Small ribosomal subunit protein uS19u (RPS15A) in Arabidopsis thaliana [Q08112]

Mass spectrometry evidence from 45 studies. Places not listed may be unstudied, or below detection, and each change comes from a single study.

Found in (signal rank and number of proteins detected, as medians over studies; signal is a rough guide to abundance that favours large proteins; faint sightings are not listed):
seed: #180 of 7800 (1 study)
mature pollen: #230 of 3700 (1 study)
cultured cells: #250 of 3500 (3 studies, 79 to 680)
shoot: #420 of 4400 (5 studies, 130 to 2700)
seedling: #490 of 4000 (13 studies, middle half 370 to 920)
whole plant: #520 of 4300 (3 studies, 300 to 780)
rosette: #560 of 3800 (3 studies, 330 to 1900)
seedling (Arabidopsis thaliana with Actinacidiphila bryophytorum): #540 of 2400 (1 study)
root: #900 of 6600 (5 studies, 110 to 2700)
seedling (Arabidopsis thaliana with Actinacidiphila cocklensis): #550 of 2400 (1 study)
cell suspension culture: #1100 of 4800 (1 study)
leaf: #1000 of 2800 (7 studies, 410 to 2900)
leaf epidermis: #2400 of 3700 (1 study)
leaf epidermis (Arabidopsis thaliana with Fusarium graminearum): #2400 of 3600 (1 study)

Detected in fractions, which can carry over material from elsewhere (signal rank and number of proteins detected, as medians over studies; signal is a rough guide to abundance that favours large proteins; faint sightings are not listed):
leaf, membranes: #250 of 2600 (1 study)
inflorescence, nuclei-enriched extract: #290 of 3200 (1 study)
leaf, thylakoid membranes: #250 of 2000 (1 study)
cultured cells, clathrin-coated vesicles: #380 of 3400 (1 study)
cell suspension culture, soluble fraction: #500 of 6000 (1 study)
cotyledon, soluble fraction: #320 of 1800 (1 study)
chloroplasts: #710 of 3700 (1 study)

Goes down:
nitrogen starvation vs control with nitrogen, in atg5 knockout — Arabidopsis thaliana plants — 2.1× (n=4)
nitrogen starvation vs control with nitrogen, in atg7 knockout — Arabidopsis thaliana plants — 2.1× (n=4)

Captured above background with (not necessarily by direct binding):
FUL-GFP pull-down vs control anti-GFP IP without FUL-GFP — anti-GFP immunoprecipitates from nuclei of inflorescence meristems of Arabidopsis thaliana 35S:AP1-GR ap1 cal plants — quantified only in IM FUL-GFP IP (n=2)
FUL-GFP pull-down vs control anti-GFP IP without FUL-GFP — anti-GFP immunoprecipitates from nuclei of stage 12-16 pistils of Arabidopsis thaliana — quantified only in Pistil FUL-GFP IP (n=3)